GMP synthase (glutamine-hydrolyzing) (Amuc_0738), Akkermansia muciniphila

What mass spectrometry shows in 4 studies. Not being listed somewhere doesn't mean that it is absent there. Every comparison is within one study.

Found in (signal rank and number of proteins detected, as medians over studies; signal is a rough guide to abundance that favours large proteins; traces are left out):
  cultured cells | #170 of 1100 (2 studies, 110 to 240)
  feces (Mus musculus with Bacteroides caecimuris with Akkermansia muciniphila) | #2500 of 3900 (1 study)

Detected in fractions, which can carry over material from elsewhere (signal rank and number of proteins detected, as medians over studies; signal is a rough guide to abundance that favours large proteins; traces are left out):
  cultured cells, EV-free supernatant | #160 of 1000 (1 study)
  cultured cells, extracellular vesicles | #270 of 1200 (1 study)

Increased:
  added Akkermansia muciniphila vs Bacteroides caecimuris alone, in control mice, in feces of gnotobiotic mice colonized with Bacteroides caecimuris: quantified only in wild type, +Akkermansia (n=6)

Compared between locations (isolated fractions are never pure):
  extracellular vesicles vs EV-free supernatant, in secreted fractions of Akkermansia muciniphila culture medium: 3.4-fold lower (n=3)